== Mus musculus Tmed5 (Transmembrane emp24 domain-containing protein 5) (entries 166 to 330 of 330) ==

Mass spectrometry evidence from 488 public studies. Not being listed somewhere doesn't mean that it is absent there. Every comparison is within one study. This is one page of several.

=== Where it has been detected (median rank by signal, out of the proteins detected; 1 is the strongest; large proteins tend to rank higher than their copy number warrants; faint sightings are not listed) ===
  kidney tubules; no. 2500 of 6100 (2 studies, 2300 to 2600)
  T cells; no. 2500 of 6100 (3 studies, 1400 to 3500)
  cortical astrocytes; no. 2600 of 6500 (1 study)
  pancreatic ductal adenocarcinoma xenograft (Homo sapiens with Mus musculus); no. 1700 of 2800 (1 study)
  lung neutrophils; no. 2100 of 4200 (1 study)
  NCU10K cells; no. 2000 of 3600 (1 study)
  heart; no. 2300 of 4800 (15 studies, middle half 2100 to 2700)
  B16 cells; no. 2500 of 5600 (1 study)
  lymph node fibroblastic reticular cells; no. 1800 of 2800 (1 study)
  spermatocytes; no. 2800 of 7000 (1 study)
  saliva; no. 1800 of 2700 (1 study)
  kidney medullary cells; no. 2200 of 4200 (1 study)
  glomerulus; no. 2400 of 5000 (4 studies, 1600 to 4100)
  fibroblasts; no. 2700 of 6400 (2 studies, 2300 to 3200)
  LLC cells; no. 2600 of 5500 (1 study)
  bone marrow pro/pre-B cells; no. 2300 of 4200 (1 study)
  synovial fluid cells; no. 2000 of 3100 (1 study)
  activated splenocytes; no. 2500 of 5000 (1 study)
  kidney; no. 2700 of 5900 (14 studies, middle half 2700 to 3300)
  Hoxb8-FL cells; no. 1800 of 2600 (1 study)
  hypothalamus; no. 2900 of 6700 (4 studies, 2200 to 5000)
  bone marrow monocytes; no. 2300 of 4100 (1 study)
  primary myoblasts; no. 2600 of 5000 (2 studies, 2400 to 2700)
  naive CD4+ T cells; no. 2500 of 4500 (1 study)
  glomerular endothelial cells; no. 2300 of 4000 (1 study)
  neuroblastoma tumor; no. 3400 of 8200 (2 studies, 2500 to 4200)
  cancer-associated fibroblasts; no. 2700 of 5500 (1 study)
  cortical neurons; no. 3100 of 6900 (1 study)
  Y1 cells; no. 2200 of 3400 (1 study)
  osteoclasts; no. 2200 of 3500 (1 study)
  ML-1 cells; no. 3100 of 7000 (1 study)
  Pfa1 cells; no. 2400 of 4100 (1 study)
  KP-1 cells; no. 2300 of 3600 (1 study)
  naive CD8+ T cells; no. 2600 of 4700 (2 studies, 2300 to 3000)
  striatum; no. 3400 of 7800 (3 studies, 3000 to 5500)
  back skin; no. 2300 of 3600 (1 study)
  cardiac outflow tract; no. 3100 of 6200 (1 study)
  blood progenitor cells; no. 3600 of 8300 (1 study)
  alveolar type 2 cells; no. 2400 of 3700 (1 study)
  immortalized macrophages; no. 2800 of 4900 (1 study)
  right atrium; no. 3000 of 5500 (2 studies, 2400 to 3700)
  pancreatic cancer organoids; no. 2900 of 5100 (1 study)
  lineage-negative bone marrow cells; no. 2600 of 4000 (1 study)
  retina; no. 3700 of 7700 (1 study)
  embryonic stem cells; no. 3300 of 5900 (12 studies, middle half 2700 to 3700)
  left atrium; no. 3200 of 5300 (2 studies, 2600 to 3700)
  hippocampus; no. 3600 of 6600 (9 studies, middle half 3300 to 3800)
  B cells; no. 3700 of 6800 (2 studies, 2600 to 4700)
  brain; no. 3700 of 6900 (15 studies, middle half 3400 to 4300)
  forebrain; no. 3900 of 7600 (1 study)
  blood myeloid cells; no. 3500 of 6000 (1 study)
  anterior presomitic mesoderm; no. 4000 of 7500 (1 study)
  lymph node T cells; no. 3800 of 7000 (1 study)
  somites; no. 4000 of 7500 (1 study)
  MH22a cells; no. 3700 of 6300 (1 study)
  cerebellum; no. 3800 of 6600 (5 studies, 3100 to 4400)
  pluripotent stem cells; no. 3900 of 7000 (1 study)
  spermatogonia; no. 4100 of 7300 (1 study)
  embryo; no. 3500 of 5400 (2 studies, 3300 to 3700)
  round spermatids; no. 4000 of 7000 (1 study)
  E0771 cells; no. 3700 of 6000 (1 study)
  cerebral cortex; no. 4100 of 7000 (3 studies, 2300 to 4600)
  posterior presomitic mesoderm; no. 4300 of 7400 (1 study)
  hippocampal neurons; no. 4300 of 7300 (2 studies, 3900 to 4700)
  gastruloids; no. 3800 of 5500 (1 study)
  head; no. 3900 of 5800 (1 study)
  CGR8 cells; no. 4000 of 6000 (1 study)
  testis; no. 4900 of 8400 (3 studies, 4400 to 5000)
  diaphragm; no. 4300 of 6100 (1 study)
  B16-F10 cells; no. 5000 of 7400 (1 study)
  primary neurons; no. 5700 of 9200 (1 study)
  thalamus; no. 6000 of 8800 (1 study)

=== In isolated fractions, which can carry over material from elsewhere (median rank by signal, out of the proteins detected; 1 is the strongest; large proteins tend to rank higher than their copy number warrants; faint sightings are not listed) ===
  small intestinal epithelial cells, membranes; no. 270 of 6400 (1 study)
  adipocytes, extracellular vesicles; no. 150 of 1800 (1 study)
  mesothelial cells, membranes; no. 430 of 6000 (1 study)
  bone marrow, membranes; no. 640 of 8500 (1 study)
  C2C12 cells, nucleus; no. 540 of 5800 (1 study)
  lung, extracellular vesicles; no. 500 of 2600 (1 study)
  liver, mitochondria; no. 530 of 2700 (1 study)
  brain microvessels, microvascular fragments; no. 970 of 9100 (1 study)
  T-cell blasts, exosomes; no. 570 of 3100 (1 study)
  C2C12 cells, cytoplasm; no. 860 of 6900 (1 study)
  splenic dendritic cells, intracellular compartment; no. 400 of 1500 (1 study)
  liver, membranes; no. 620 of 2400 (1 study)
  gonadal white adipocytes, culture medium; no. 1000 of 6900 (1 study)
  hippocampus, synaptosomes; no. 1000 of 5000 (1 study)
  T-cell blasts, T-cell immunological synaptosomes; no. 920 of 3300 (1 study)
  hepatic stellate cells, membranes; no. 1100 of 3900 (1 study)
  liver, cytoplasm; no. 1400 of 6600 (1 study)

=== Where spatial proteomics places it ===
  endoplasmic reticulum and golgi apparatus; E14TG2a cells

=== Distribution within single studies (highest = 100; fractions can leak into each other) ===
  podocytes 100, glomerular endothelial cells 60, mesangial cells 44
  liver 100, kidney 44, brain 24
  intestinal crypt (Paneth cell-enriched) 100, intestinal villus 39, intestinal smooth muscle 29
  lung 100, spleen 45, thymus 25
  morula 100, 8-cell embryo 94, 4-cell embryo 66, late 2-cell embryo 63, down to MII oocytes 22
  liver 100, kidney 40, brain 24
  subcutaneous white adipose tissue 100, gonadal adipose tissue 98, stomach 78, liver 56, down to heart 14
  paw skin 100, dorsal root ganglion 38, sciatic nerve 29, dorsal spinal cord 21
  fractions of 4T1 cells: 2800 g pellet 100, motile vesicles 90, blebbisomes 34, large extracellular vesicles 26, down to small extracellular vesicles 7

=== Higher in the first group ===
  activated vs naive [primary B cells from mouse lymph nodes]: 2.1× (n=3)
  LPS and IL-4 (24 h) vs naive [CD19+ B cells sorted from lymph nodes of adult C57BL/6 mice]: 1.9× (n=3)
  anti-CD40 (40 h) vs naive [B cells purified from lymph nodes of adult C57BL/6 mice]: 1.6× (n=3)
  anti-IgM (40 h) vs naive [B cells purified from lymph nodes of adult C57BL/6 mice]: 1.7× (n=3)
  anti-IgM + anti-CD40 (40 h) vs naive [B cells purified from lymph nodes of adult C57BL/6 mice]: 1.5× (n=3)
  anti-IgM + anti-CD40 + IL-4 (40 h) vs naive [B cells purified from lymph nodes of adult C57BL/6 mice]: 1.7× (n=3)
  Compound 27 Elovl1 inhibitor (5 days) vs vehicle [cytoplasmic fraction of bone marrow cells from INR leukemic mice co-cultured with bone marrow endothelial cells]: 2.1× (n=3)
  4 weeks vs 1 week of age [brain of C57BL/6J mice]: 1.9× (n=9)
  wild-type C. rodentium-attached cells (6 dpi) vs uninfected [EpCAM+ colonic epithelial cells sorted from distal colon of C57BL/6 mice]: 1.5× (n=3)
  CRM12 C. rodentium-attached cells (6 dpi) vs uninfected [EpCAM+ colonic epithelial cells sorted from distal colon of C57BL/6 mice]: 1.4× (n=3)
  CYLD-deficient vs wild-type, day 3 of reprogramming [mouse embryonic fibroblasts and early iPSC colonies during reprogramming with Yamanaka factors]: 2.1× (n=3)
  CYLD-deficient vs wild-type, day 4 of reprogramming [mouse embryonic fibroblasts and early iPSC colonies during reprogramming with Yamanaka factors]: 1.5× (n=3)
  2i + LIF medium vs serum + LIF medium [46C mouse embryonic stem cells]: 1.6× (n=2)
  cardiac-specific Cox10 knockout vs wild type [heart of young mice]: 1.5× (n=5)
  day 4 neutrophils vs day 0 progenitors, control cells [neutrophils differentiated from mouse Hoxb8 cells for 4 days vs mouse Hoxb8 cell-derived progenitors, before differentiation]: 1.6× (n=3)
  Pam3CSK4 priming then transfected Kdo2-lipid A vs untreated [immortalized bone-marrow-derived macrophages from mice]: 2.6× (n=3)
  unilateral ureteral obstruction vs sham operation [kidney of adult mice]: 2.1× (n=5)
  4 weeks vs 1 week of age [kidney of C57BL/6J mice]: 1.6× (n=10)
  DEN-induced tumor vs saline-treated liver [mitochondria isolated from liver of adult C3H/HeJ mice]: 1.6× (n=8)
  DEN-induced tumor vs nontumor tissue of DEN-treated mice [mitochondria isolated from liver of adult C3H/HeJ mice]: 1.8× (n=9)
  Suox knockout vs wild type [liver of mice]: 1.7× (n=5)
  hepatocyte-specific Atg7 knockout vs control [cytoplasmic fraction of livers from 3-month-old C57BL/6 mice]: 1.8×
  hepatocyte Atg7 knockout with p62 S351A vs control [cytoplasmic fraction of livers from 3-month-old C57BL/6 mice]: 1.6×
  IgE and IL-33 vs untreated [cultured primary mouse mast cells]: 1.5× (n=4)
  IL-4 and IL-33 vs untreated [cultured primary mouse mast cells]: 1.6× (n=4)
  IgE, IL-4 and IL-33 vs untreated [cultured primary mouse mast cells]: 1.8× (n=4)
  day 21 vs day 7 of osteogenic differentiation [matrix vesicles isolated from extracellular matrix of MC3T3-E1 mouse osteoblast cultures]: 2.3× (n=3)
  24 h 2D culture of primary hepatocytes vs whole liver [primary hepatocytes isolated from liver of adult male C57BL/6NTac mice and 2D-cultured vs liver of adult male C57BL/6NTac mice]: 3.5× (n=8)
  Maea conditional knockout (Vav1-Cre) vs wild type [sorted blood reticulocytes of mice]: 1.5× (n=2)
  Pkp2 conditional knockout vs control [right ventricle of mice]: 1.3× (n=5)
  smooth muscle-specific LRP1 knockout vs wild type [superior mesenteric artery of 14-week-old mice]: 1.6× (n=4)
  Mov10l1 conditional knockout vs littermate control [testes of adult mice]: 2× (n=5)

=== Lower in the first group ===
  mTOR inhibitor (2 days) vs normal E4.5 [single pre-implantation mouse embryos]: 1.6× (n=5)
  Emc3 knockout vs floxed control [brown adipose tissue of mice]: 1.8× (n=3)
  FOXK1 overexpression vs empty vector, both activated with CD3/CD28 for 48 h [primary CD4+ T cells from mice transduced with a Foxk1 vector vs primary CD4+ T cells from mice transduced with an empty vector]: 1.7× (n=4)
  Lonp1 siRNA knockdown (48 h) vs non-targeting siRNA [immortalized mouse embryonic fibroblasts]: 1.8× (n=3)
  Clpp knockout plus Lonp1 knockdown vs control [immortalized mouse embryonic fibroblasts]: 1.5× (n=3)
  Lonp1 siRNA knockdown vs non-targeting siRNA, both in Clpp knockout cells [immortalized mouse embryonic fibroblasts]: 1.8× (n=3)
  LPS (6 h) vs untreated, in MARCKS knockout cells [immortalized mouse macrophages with CRISPR MARCKS knockout]: 1.9× (n=3)
  32 °C vs 37 °C, both in 350 mOsm/l medium [quiescent primary lung fibroblasts from mice, grown to confluence in culture]: 1.3× (n=2)
  Ndufs4 knockout vs non-targeting control [allograft tumors of mouse melanoma cells grown in C57BL/6 mice]: 1.3× (n=4)

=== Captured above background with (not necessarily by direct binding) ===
  CD5-OST pull-down vs wild-type control pull-down, not stimulated [Strep-Tactin pull-downs from short-term expanded primary CD4+ T cells of mice]: 3.1× (n=3)
  CD5-OST pull-down vs wild-type control pull-down, anti-CD3 and anti-CD4 stimulation for 30 s [Strep-Tactin pull-downs from short-term expanded primary CD4+ T cells of mice]: 2.5× (n=3)
  CD5-OST pull-down vs wild-type control pull-down, anti-CD3 and anti-CD4 stimulation for 120 s [Strep-Tactin pull-downs from short-term expanded primary CD4+ T cells of mice]: 3× (n=3)

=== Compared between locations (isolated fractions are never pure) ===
  MoVes vs small EVs [extracellular vesicles from mouse 4T1 breast cancer cells]: 15× higher (n=3)
  MoVes vs large EVs [extracellular vesicles from mouse 4T1 breast cancer cells]: 2.9× higher (n=3)
  brain capillary fraction vs whole brain lysate [Mus musculus]: 4.5× higher (n=4)
  isolated brain endothelial cells vs full brain tissue [Mus musculus]: 6× higher (n=4)
  GFP-positive interneurons vs GFP-negative cells, both sham [Mus musculus]: 2× higher (n=6)
  dorsal spinal cord vs dorsal root ganglia [Mus musculus]: 1.7× lower (n=6)
  crypt region (Paneth cell-enriched) vs villi [laser-capture microdissected regions of mouse small intestine]: 2.3× higher (n=3)
  crypt region (Paneth cell-enriched) vs smooth muscle [laser-capture microdissected regions of mouse small intestine]: 3.5× higher (n=3)
  kidney vs brain [Mus musculus]: 1.8× higher (n=2)
  kidney vs brain [Mus musculus]: 1.6× higher (n=2)
  kidney vs liver, ZT4 [Mus musculus nuclear extract]: 1.9× lower (n=3)
  kidney vs liver, ZT7 [Mus musculus nuclear extract]: 4× lower (n=3)
  kidney vs liver, ZT10 [Mus musculus nuclear extract]: 2.1× lower (n=3)
  liver vs brain [Mus musculus]: 4.2× higher (n=2)
  liver vs brain [Mus musculus]: 4.1× higher (n=2)
  lung vs kidney [Mus musculus]: quantified only in lung (n=3)
  pDC vs cDC2 [Mus musculus]: 1.5× higher (n=4)
  podocytes vs endothelial cells [Mus musculus]: 1.7× higher (n=5)
  TIS vs parental cell lysate [Mus musculus T-cell blasts]: 2× higher (n=3)
  exosomes vs parental cell lysate [Mus musculus T-cell blasts]: 6.1× higher (n=3)
  TIS vs parental cell lysate [Mus musculus T-cell blasts]: 5.3× higher (n=3)
  thymus vs spleen [Mus musculus]: 2.1× lower (n=3)